# Eicosapentaenoylcholine

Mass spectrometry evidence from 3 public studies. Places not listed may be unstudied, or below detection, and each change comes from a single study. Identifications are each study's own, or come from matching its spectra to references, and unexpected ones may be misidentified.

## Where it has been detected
blood plasma (Homo sapiens) — 2 studies
blood serum (Homo sapiens) — 1 study

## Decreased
during COVID-19 vs before COVID-19 diagnosis, in plasma of patients with COVID-19: 1.6x (n=86)